# Protein FAM98B (I79_010217), Cricetulus griseus

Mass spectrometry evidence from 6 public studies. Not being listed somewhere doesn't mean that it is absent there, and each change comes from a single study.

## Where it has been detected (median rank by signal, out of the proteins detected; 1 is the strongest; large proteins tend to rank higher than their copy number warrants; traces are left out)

CHO-K1 cells	no. 730 of 3700 (4 studies, 490 to 920)
CHO cells	no. 600 of 1100 (1 study)
CHO-K1GS cells	no. 1500 of 4700 (1 study)

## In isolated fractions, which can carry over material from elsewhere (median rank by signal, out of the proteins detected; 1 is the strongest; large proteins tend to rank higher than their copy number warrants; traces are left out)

CHO cells, subcellular fractions pooled	no. 680 of 4600 (1 study)